Ovis aries Aminopeptidase (NPEPPS)

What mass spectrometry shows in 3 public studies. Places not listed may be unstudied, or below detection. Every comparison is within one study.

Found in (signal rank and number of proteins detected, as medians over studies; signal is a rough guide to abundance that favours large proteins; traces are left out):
lymphatic muscle cells — #340 of 770 (1 study)
sperm — #350 of 580 (1 study)
liver — #890 of 3400 (1 study)